## Fam98a, Protein FAM98A in Mus musculus

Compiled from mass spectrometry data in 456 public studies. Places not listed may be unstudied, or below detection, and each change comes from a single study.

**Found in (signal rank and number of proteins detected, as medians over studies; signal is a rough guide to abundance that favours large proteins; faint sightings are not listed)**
  mini-oocytes; #990 of 6000 (1 study)
  spinal cord stem cell cultures; #900 of 4900 (1 study)
  pancreas; #1200 of 7000 (3 studies, 1200 to 1400)
  primary neurons; #1400 of 9200 (1 study)
  MII oocytes; #1200 of 5200 (3 studies, 1200 to 1600)
  brainstem; #1200 of 5000 (2 studies, 830 to 1700)
  TtT/GF cells; #810 of 2000 (1 study)
  oocytes and preimplantation embryos; #980 of 2600 (1 study)
  E0771 cells; #1500 of 6000 (1 study)
  late 2-cell embryo; #1400 of 5200 (2 studies, 1200 to 1600)
  round spermatids; #1500 of 6100 (2 studies, 1100 to 1900)
  visceral adipose tissue; #1900 of 8700 (1 study)
  full-grown oocytes; #1200 of 3800 (2 studies, 1100 to 1400)
  mammary tumor cells; #1100 of 2700 (1 study)
  late 1-cell embryo; #1500 of 5200 (2 studies)
  bone marrow inflammatory monocytes; #1700 of 6700 (1 study)
  hepatocytes; #1700 of 6600 (3 studies, 1200 to 3400)
  quadriceps muscle; #1200 of 3100 (3 studies, 850 to 1300)
  cardiomyocytes; #1600 of 5800 (2 studies, 1400 to 1900)
  γδT17 cells; #1700 of 6100 (1 study)
  pancreatic cancer cells; #1800 of 7100 (1 study)
  subcutaneous adipose tissue; #2100 of 8700 (1 study)
  neuroblastoma tumor; #2000 of 8200 (2 studies, 1900 to 2200)
  pancreatic epithelial cells; #1700 of 5400 (1 study)
  gastrocnemius muscle; #1600 of 4700 (2 studies, 1000 to 2100)
  head; #1800 of 5800 (1 study)
  dorsal root ganglion; #2000 of 7900 (3 studies, 1700 to 3300)
  hippocampal neurons; #2100 of 8000 (1 study)
  Hepa 1-6 cells; #1800 of 6100 (2 studies, 1600 to 2000)
  spermatogonia; #1800 of 5900 (2 studies, 1700 to 1900)
  reticulocytes; #1000 of 1900 (1 study)
  CD8+ T cells; #2000 of 6800 (10 studies, middle half 1600 to 2600)
  skin fibroblasts; #1800 of 5400 (1 study)
  forebrain; #2100 of 7600 (1 study)
  spermatocytes; #2000 of 7000 (1 study)
  BV-2 cells; #1900 of 6100 (4 studies, 1300 to 2900)
  pericytes; #1700 of 5000 (1 study)
  bEnd.3 cells; #1800 of 5300 (2 studies, 1700 to 1900)
  thymus; #2200 of 7800 (3 studies, 2000 to 3000)
  embryo; #1800 of 5400 (2 studies, 1800 to 1900)
  blood progenitor cells; #2300 of 8300 (1 study)
  cardiac outflow tract; #2000 of 6200 (1 study)
  CLU177 cells; #1600 of 4100 (1 study)
  Pfa1 embryonic fibroblasts; #1300 of 2800 (1 study)
  activated T cells; #1200 of 2300 (1 study)
  left atrium; #1900 of 5300 (2 studies, 1500 to 2200)
  iKras PDAC cells; #1800 of 5100 (1 study)
  pancreatic islets; #2200 of 7200 (4 studies, 2000 to 3200)
  hematopoietic progenitor cells; #2100 of 6600 (1 study)
  activated splenocytes; #1900 of 5000 (1 study)
  IMG microglial cells; #2300 of 7700 (2 studies, 1900 to 2800)
  lens; #1500 of 3100 (2 studies, 1300 to 1600)
  Paneth cells (Mus musculus with Salmonella enterica); #1800 of 4600 (1 study)
  primary myoblasts; #1900 of 5000 (2 studies, 1700 to 2000)
  immortalized bone marrow-derived macrophages; #1700 of 4300 (4 studies, 1500 to 2600)
  calvarial osteoblasts; #1900 of 4800 (1 study)
  B16-F10 cells; #2300 of 7400 (1 study)
  2-cell embryo; #1300 of 2200 (1 study)
  muscle; #1600 of 3500 (2 studies, 1400 to 1800)
  lung adenocarcinoma cells; #2000 of 5500 (1 study)
  Paneth cells; #1800 of 4600 (1 study)
  CGR8 cells; #2100 of 6000 (1 study)
  blastocyst; #2000 of 5100 (2 studies, 1800 to 2200)
  right atrium; #2100 of 5500 (2 studies, 1700 to 2400)
  embryo head; #2400 of 7400 (1 study)
  C2C12 myotubes; #1700 of 3700 (4 studies, 1100 to 2300)
  aortic root; #1400 of 2400 (1 study)
  embryonic fibroblasts; #2000 of 5000 (23 studies, middle half 1600 to 2200)
  C2C12 cells; #2200 of 6100 (2 studies, 1600 to 2800)
  adipose tissue; #2300 of 6500 (1 study)
  heart left ventricle; #1800 of 4200 (3 studies, 1300 to 2100)
  brown adipose tissue; #2100 of 5400 (4 studies, 1600 to 2400)
  LLC cells; #2200 of 5500 (1 study)
  thoracic aorta; #2600 of 7900 (1 study)
  oocytes; #1800 of 3600 (4 studies, 1300 to 1900)
  cortical GFP-negative cells; #2000 of 4700 (1 study)
  soleus muscle; #2000 of 4800 (3 studies, 1300 to 2700)
  bone marrow pro/pre-B cells; #1900 of 4200 (1 study)
  Pfa1 cells; #1900 of 4100 (1 study)
  BMA3.1A7 cells; #2200 of 5500 (1 study)
  pre-B cells; #1700 of 3100 (1 study)
  cortical thymic epithelial cells; #1600 of 2900 (1 study)
  fibroblasts; #2400 of 6400 (2 studies, 2200 to 2600)
  1-cell embryo; #1500 of 2500 (1 study)
  skeletal muscle; #1900 of 3800 (7 studies, 1600 to 3200)
  diaphragm; #2400 of 6100 (1 study)
  intestinal organoids; #2200 of 5300 (2 studies, 1900 to 2500)
  immortalized macrophages; #2200 of 4900 (1 study)
  spinal cord; #1800 of 3500 (3 studies, 1600 to 2200)
  T cells; #2500 of 6800 (2 studies, 2100 to 2900)
  left ventricle; #2200 of 4900 (4 studies, 1700 to 2900)
  Neuro-2a cells; #2700 of 7200 (2 studies, 1100 to 4200)
  Ba/F3 cells; #2200 of 4900 (3 studies, 1300 to 3400)
  podocytes; #2300 of 5500 (2 studies, 2300 to 2400)
  NIH-3T3 cells; #2300 of 5300 (6 studies, 940 to 3900)
  B16 cells; #2400 of 5600 (1 study)
  neural retina; #2500 of 6200 (2 studies, 2200 to 2800)
  LM3 cells; #2400 of 5800 (1 study)
  activated B cells; #2800 of 7800 (2 studies, 2000 to 3600)
  lung tumor; #2300 of 5000 (2 studies, 2000 to 2500)
  testis; #2700 of 7200 (5 studies, 2500 to 4000)
  hepatoma cells; #3000 of 8600 (1 study)
  lung fibroblasts; #2700 of 7100 (1 study)
  preCFU-E bone marrow progenitors; #2100 of 4400 (1 study)
  retinal progenitor cells; #2200 of 4700 (1 study)
  NCU10K cells; #1900 of 3600 (1 study)
  intestinal epithelial cells; #2800 of 7300 (1 study)
  kidney medullary cells; #2100 of 4200 (1 study)
  epididymal white adipose tissue; #2400 of 5500 (2 studies, 1700 to 3200)
  embryonic stem cells; #2300 of 5000 (23 studies, middle half 2000 to 2700)
  frontal cortex; #2400 of 5400 (2 studies, 2400 to 2500)
  liver; #2400 of 5300 (59 studies, middle half 1900 to 2800)
  cytotoxic T cells; #2700 of 6600 (5 studies, 2000 to 3100)
  lens fiber cells; #1600 of 2400 (1 study)
  cortical cultures (Mus musculus with Human alphaherpesvirus 1); #2200 of 4100 (1 study)
  forebrain excitatory neurons; #2300 of 4700 (1 study)
  tibialis anterior muscle; #1900 of 3000 (1 study)
  corpus callosum; #2400 of 5100 (2 studies, 1400 to 3500)
  proximal colon; #2600 of 5900 (1 study)
  small intestine; #2800 of 6900 (1 study)
  heart; #2400 of 4800 (14 studies, middle half 2100 to 2700)
  Hoxb8 progenitor cells; #2400 of 4800 (1 study)
  tenocytes; #2700 of 6200 (1 study)
  intestinal crypts; #2200 of 4100 (1 study)
  brain; #2700 of 6000 (20 studies, middle half 2400 to 3600)
  muscle satellite cells; #1800 of 2700 (1 study)
  glomerulus; #3000 of 7400 (2 studies, 2500 to 3500)
  AML12 cells; #2200 of 4100 (3 studies, 2100 to 2400)
  paw skin; #2900 of 6900 (2 studies, 2700 to 3200)
  cancer-associated fibroblasts; #2600 of 5500 (1 study)
  sciatic nerve; #2600 of 5500 (4 studies, 2000 to 3400)
  spleen; #2900 of 6800 (10 studies, middle half 2500 to 3400)
  colon; #3100 of 7500 (5 studies, 1800 to 5200)
  cortical cultures; #2300 of 4200 (1 study)
  submandibular gland; #2200 of 3900 (1 study)
  KP-1 cells; #2200 of 3600 (1 study)
  colon epithelial cells; #3000 of 6800 (3 studies, 1700 to 3400)
  muscle stem cells; #2700 of 5900 (2 studies, 2200 to 3300)
  kidney; #2800 of 5900 (16 studies, middle half 2700 to 3400)
  cortical neurons; #2700 of 5800 (6 studies, 600 to 3500)
  MIN6 cells; #2700 of 5600 (2 studies, 2000 to 3500)
  distal colon; #2800 of 6000 (1 study)
  Th2 cells; #3100 of 7200 (2 studies, 3000 to 3100)
  astrocytes; #3000 of 6800 (2 studies, 2000 to 3900)
  T-cell blasts; #2300 of 4100 (1 study)
  hippocampus; #2900 of 6500 (13 studies, middle half 2100 to 3300)
  lymph node fibroblastic reticular cells; #1900 of 2800 (1 study)
  intestine; #3200 of 7600 (3 studies, 2300 to 4900)
  gastric epithelial cells; #2400 of 4400 (1 study)
  retina; #2700 of 5400 (6 studies, 2100 to 3200)
  CD4+ T cells; #3000 of 6600 (6 studies, 2100 to 4100)
  somites; #3200 of 7500 (1 study)
  ML-1 cells; #3100 of 7000 (1 study)
  pluripotent stem cells; #3100 of 7000 (1 study)
  striatum; #3000 of 6500 (5 studies, 2200 to 4800)
  J774A.1 cells; #2900 of 5900 (1 study)
  anterior presomitic mesoderm; #3300 of 7500 (1 study)
  mIMCD3 cells; #2800 of 5500 (1 study)
  macrophages; #2800 of 5500 (2 studies, 2300 to 3400)
  inhibitory forebrain neurons; #2300 of 3800 (1 study)
  neural stem cells; #2400 of 4000 (3 studies, 2100 to 2900)
  gastruloids; #2700 of 5000 (1 study)
  cerebellum; #3000 of 6000 (5 studies, 1800 to 3600)
  MEF cells; #2800 of 5100 (1 study)
  sublingual gland; #2400 of 3900 (1 study)
  posterior presomitic mesoderm; #3300 of 7400 (1 study)
  stomach; #3400 of 7700 (3 studies, 2300 to 4300)
  kidney glomerulus; #3700 of 8800 (1 study)
  preMegE bone marrow progenitors; #2600 of 4200 (1 study)
  right ventricle; #2800 of 4900 (3 studies, 2500 to 2900)
  bone marrow-derived macrophages; #3200 of 6300 (6 studies, 2600 to 4000)
  lineage-negative bone marrow cells; #2500 of 4000 (1 study)
  activated CD4+ T cells; #2800 of 4800 (1 study)
  ileum; #3200 of 6100 (1 study)
  neural progenitor cells; #2800 of 4600 (2 studies, 1400 to 4100)
  reprogrammed hepatocytes; #2600 of 3800 (1 study)
  cecum; #2700 of 4200 (1 study)
  cultured microglia; #3500 of 7000 (1 study)
  small cell lung cancer cells; #3200 of 5700 (1 study)
  KPK cells; #2500 of 3700 (1 study)
  RAW264.7 cells; #3100 of 5300 (3 studies, 2700 to 3100)
  liver sinusoidal endothelial cells; #3400 of 6500 (1 study)
  kidney tubules; #3400 of 6600 (1 study)
  lung; #3400 of 6500 (10 studies, middle half 3100 to 3800)
  neocortex; #3100 of 5100 (1 study)
  cerebral cortex; #3700 of 7100 (4 studies, 1700 to 4600)
  GT1-7 cells; #2800 of 4200 (1 study)
  marginal zone B cells; #3100 of 4900 (1 study)
  splenic marginal zone B cells; #3100 of 4900 (1 study)
  aorta; #3000 of 4600 (2 studies, 2800 to 3200)
  small intestine epithelium; #3100 of 4900 (1 study)
  lymph node T cells; #3700 of 7000 (1 study)
  gonadal white adipocytes; #3900 of 7600 (1 study)
  ovary; #3700 of 6900 (2 studies, 3600 to 3900)
  colon epithelium (Mus musculus with Citrobacter rodentium); #3600 of 6300 (1 study)
  prefrontal cortex; #3600 of 6200 (1 study)
  thalamus; #4400 of 8800 (1 study)
  pancreatic cancer organoids; #3300 of 5100 (1 study)
  hypothalamus; #3700 of 6300 (3 studies, 2600 to 4200)
  microglia; #3800 of 6700 (6 studies, 2900 to 4700)
  peritoneal macrophages; #4000 of 6800 (1 study)
  spinal cord macrophages; #4600 of 8400 (1 study)
  brain endothelial cells; #4000 of 6400 (2 studies, 3700 to 4300)
  spinal cord neural stem cells; #3700 of 5400 (1 study)
  B cells; #4200 of 6800 (2 studies, 4100 to 4300)
  AML cells; #3800 of 5600 (1 study)
  N9 microglia; #4100 of 6300 (1 study)
  large intestine; #4600 of 7300 (1 study)
  cortical astrocytes; #4500 of 6500 (1 study)
  MutuDC cells; #4500 of 6400 (1 study)
  glomeruli; #6300 of 9700 (1 study)

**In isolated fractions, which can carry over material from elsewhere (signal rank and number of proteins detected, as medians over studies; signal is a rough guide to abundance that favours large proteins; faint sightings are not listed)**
  gonadal white adipocytes, culture medium; #210 of 6900 (1 study)
  B16-F10 cells, protein aggregates; #270 of 1400 (1 study)
  C2C12 cells, nucleus; #750 of 5800 (1 study)
  iKras PDAC cells, RNA-bound proteins (OOPS interface); #640 of 2600 (1 study)
  J774 macrophages, light membranes; #860 of 3100 (1 study)
  bone marrow, cytoplasm; #1700 of 8000 (1 study)
  C2C12 cells, cytoplasm; #1600 of 6900 (1 study)
  embryonic stem cells, nucleus; #1900 of 6700 (1 study)
  brain microvessels, microvascular fragments; #2300 of 9100 (1 study)

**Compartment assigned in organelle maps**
  60s ribosomal subunit; E14TG2a cells
  60S ribosome; E14TG2a cells

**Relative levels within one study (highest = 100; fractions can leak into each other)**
  BV-2 cells 100, cultured microglia 38, microglia 21
  dorsal root ganglion 100, paw skin 45, dorsal spinal cord 45, sciatic nerve 35
  fractions of neural stem cells: cytosol 100, whole 59, nucleus 42

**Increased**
  primary B cells from mouse lymph nodes, activated in culture; LPS + IL-4 stimulation vs naive: 2.5× (n=3)
  primary B cells from mouse lymph nodes; activated vs naive: 3.6× (n=3)
  CD19+ B cells sorted from lymph nodes of adult C57BL/6 mice; LPS and IL-4 (24 h) vs naive: 2.2× (n=3)
  splenic CD23+ B cells from mice, purified and stimulated in vitro; TLR9 ligand added vs none, in wild-type B cells stimulated with anti-IgM and anti-CD40: 1.4× (n=4)
  splenic CD23+ B cells from mice, purified and stimulated in vitro; TLR9 ligand added vs none, in Rock1 knockout B cells stimulated with anti-IgM and anti-CD40: 1.4× (n=4)
  B cells purified from lymph nodes of adult C57BL/6 mice; anti-CD40 (40 h) vs naive: 1.7× (n=3)
  B cells purified from lymph nodes of adult C57BL/6 mice; anti-CD40 + IL-4 (40 h) vs naive: 3.3× (n=3)
  B cells purified from lymph nodes of adult C57BL/6 mice; anti-IgM (40 h) vs naive: 3.2× (n=3)
  B cells purified from lymph nodes of adult C57BL/6 mice; anti-IgM + anti-CD40 (40 h) vs naive: 3.9× (n=3); this study has 2 more such comparisons
  flow-sorted bone marrow neutrophils of adult mice; Candida albicans infection (5 days) vs PBS injection: 2.3× (n=3)
  CD8+ T cells from wild-type mice; CD3/CD28 stimulation for 48 h vs not stimulated, Foxk1 knockout: 3.7× (n=4)
  EpCAM+ colonic epithelial cells sorted from distal colon of C57BL/6 mice; wild-type C. rodentium-attached cells (6 dpi) vs uninfected: 1.7× (n=3)
  EpCAM+ colonic epithelial cells sorted from distal colon of C57BL/6 mice; CRM12 C. rodentium-attached cells (6 dpi) vs uninfected: 1.5× (n=3)
  cultured mouse cells with mutant ZNG1 vs cultured mouse cells with wild-type ZNG1; ZNG1 mutant vs wild type, both with Beng50: 1.7× (n=4)
  mouse embryonic stem cell-derived gastruloids; 72 h vs 0 h: 1.6× (n=3)
  heart tissue of mice; heterozygous Chchd10 mutant knock-in vs wild type: 1.3× (n=4)
  immortalized bone-marrow-derived macrophages from mice; Pam3CSK4 priming then transfected Kdo2-lipid A vs untreated: 2.2× (n=3)
  immortalized bone-marrow-derived macrophages from mice; Pam3CSK4 priming then transfected lipid IVa vs untreated: 2.3× (n=3)
  kidney of 21-month-old male C57BL/6J mice; young plasma sEV injection vs PBS injection: 1.4× (n=4)
  naive CD4+ T cells purified from spleens of mice; 24 h activation with anti-CD3/CD28 vs resting, young mice: 2.4× (n=3)
  oocytes isolated from mouse ovaries; postnatal day 5 vs day 2: 2× (n=6)
  primary myoblasts isolated from mouse gastrocnemius muscle and expanded in culture; ERK inhibitor (24 h) vs DMSO: 1.7× (n=3)
  flow-sorted splenic CD4+ T cells from Plasmodium chabaudi-infected mice at day 6 of infection; activated (CD11a-positive) vs control (CD11a-negative) CD4+ T cells, in P2rx7 knockout mice: quantified only in P2rx7-/- activated (n=3)
  subcutaneous white adipose tissue of adult male C57BL/6 mice; high-fat diet vs control diet: 1.8× (n=6)
  subcutaneous white adipose tissue of adult male C57BL/6 mice; high-fat diet in low responders vs control diet: 1.8× (n=5)

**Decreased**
  splenic follicular B cells from mice, sorted and activated in culture with anti-IgM and IL-4 for 24 h; Myc knockout vs control: 2× (n=3)
  primary B cells from mouse lymph nodes; MYCi361 vs untreated, both activated: 1.7× (n=3)
  blastocysts from C57BL/6J female x PWK/PhJ male mice, cultured in vitro from 8-cell embryos vs full-grown oocytes of C57BL/6J female mice; blastocyst vs full-grown oocyte: 2.2× (n=2)
  medium conditioned for 24 h by gonadal white adipose tissue adipocytes from high-fat-diet-fed mice; medium from Atg7 knockout adipocytes vs medium from wild type adipocytes, both on high-fat diet: 1.5× (n=4)
  liver of mice; long-acting glucagon analogue vs vehicle, chow diet: 1.6× (n=4)
  neocortex lysate of CD-1 mice; E15.5 vs E14: 1.7× (n=3)
  phagosomes isolated from RAW264.7 mouse macrophages; IFN-γ activation vs resting: 3.3× (n=3)
  back skin of mice; old vs young: 1.3× (n=4)

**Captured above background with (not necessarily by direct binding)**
  anti-FLAG pull-downs from Eif4a2-knockout mouse embryonic stem cells; FLAG-Eif4a2 isoform 1 pull-down vs empty FLAG vector: quantified only in Eif4a2 iso1 (n=3)
  anti-ARID1A pull-downs from mouse embryonic stem cells vs anti-rabbit IgG pull-downs from mouse embryonic stem cells; anti-ARID1A pull-down vs rabbit IgG control: 4.5× (n=3)
  anti-HDAC6 pull-downs from mouse fibroblast cells; HDAC6 pull-down in wild-type vs HDAC6 knockout cells, both unstressed: 3.3× (n=3)
  phagosome lumen proximity-labeling pull-downs from immortalized mouse bone marrow-derived macrophages; HRP-coated E. coli phagosome labeling vs unlabeled E. coli control: quantified only in HRP E. coli (n=3)
  GST pull-downs from nuclear extracts of livers of adult male C57BL/6N mice; GST-Zfp697 pull-down vs GST alone: quantified only in GST-Zfp697 (n=3)
  co-immunoprecipitations from mouse N2A cells expressing HA-tagged human SFPQ variants or empty vector; wild-type SFPQ pull-down vs empty vector: 4× (n=4)
  co-immunoprecipitations from mouse N2A cells expressing HA-tagged human SFPQ variants or empty vector; altSFPQ pull-down vs empty vector: 4.2× (n=4)
  co-immunoprecipitations from mouse N2A cells expressing HA-tagged human SFPQ variants or empty vector; NLS-truncated SFPQ pull-down vs empty vector: 4.5× (n=4)
  co-immunoprecipitations from mouse N2A cells expressing HA-tagged human SFPQ variants or empty vector; wild-type SFPQ pull-down vs empty vector, both under oxidative stress: 3.7× (n=4); this study has 2 more such comparisons

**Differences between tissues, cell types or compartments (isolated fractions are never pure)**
  extracellular vesicles from mouse 4T1 breast cancer cells; MoVes vs large EVs: 10× lower (n=3)
  Mus musculus; GFP-positive interneurons vs GFP-negative cells, both from sham mice: 1.7× higher (n=6)
  Mus musculus; dorsal spinal cord vs dorsal root ganglia: 2.1× lower (n=6)
  Mus musculus; kidney vs brain: 1.4× higher (n=2)
  Mus musculus nuclear extract; kidney vs liver, ZT7: 1.7× lower (n=3)
  Mus musculus; Lgr5-high cells vs Lgr5-low cells: 1.6× higher (n=12)
  Mus musculus; liver vs brain: 1.7× higher (n=2)
  Mus musculus nuclear extract; lung vs liver, ZT7: 3.8× lower (n=3)
  Mus musculus nuclear extract; lung vs liver, ZT10: 2.8× lower (n=3)
  mouse neural stem cells; nucleus vs cytosol: 2.4× lower (n=4)
  Mus musculus; podocytes vs endothelial cells: 2× higher (n=5)

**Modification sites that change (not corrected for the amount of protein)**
  S258 phosphorylation (Q3TJZ6): ULK1/ULK2 double knockout mouse embryonic fibroblasts; HBSS starvation (1 h) vs fed DMEM, in ULK1-re-expressing cells: 1.8× higher (n=5)
  S258 phosphorylation (Q3TJZ6): quiescent primary lung fibroblasts from mice, grown to confluence in culture; 450 mOsm/l medium vs 350 mOsm/l control, both at 37 °C: 1.8× lower (n=2)
  S258 phosphorylation (Q3TJZ6): quiescent primary lung fibroblasts from mice, grown to confluence in culture; 32 °C vs 37 °C, both in 350 mOsm/l medium: 1.8× lower (n=2)